sixA – Phosphohistidine phosphatase SixA, Pseudomonas putida

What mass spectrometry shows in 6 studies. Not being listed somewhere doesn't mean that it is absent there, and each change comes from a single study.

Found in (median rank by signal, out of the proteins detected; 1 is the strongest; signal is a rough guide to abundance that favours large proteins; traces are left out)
cultured cells — no. 1300 of 2100 (5 studies, 1100 to 1400)

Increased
Pseudomonas putida KT2440 wild-type cells carrying plasmid pTE518 | 2 g/L isoprenol vs glucose | 4x (n=2)
Pseudomonas putida KT2440 engineered strain 2595 | 48 h vs 8 h in deepwell plates | 1.6x (n=3)

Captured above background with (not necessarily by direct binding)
Pseudomonas putida KT2440 cells labeled in situ and enriched on streptavidin | PQQ2 probe vs native PQQ | quantified only in PQQ2 probe (n=4)
Pseudomonas putida KT2440 cells labeled in situ and enriched on streptavidin | PQQ6 probe vs native PQQ | quantified only in PQQ6 probe (n=4)